Glutaredoxin-1 (GLRX) in Felis catus

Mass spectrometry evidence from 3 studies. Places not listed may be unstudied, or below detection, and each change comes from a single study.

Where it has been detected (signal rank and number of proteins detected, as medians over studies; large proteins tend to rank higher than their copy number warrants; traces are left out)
- oocytes	rank 58 of 3200 (1 study)
- brain	rank 780 of 1300 (1 study)
- renal cortex	rank 1300 of 2600 (1 study)
- renal medulla	rank 1400 of 2400 (1 study)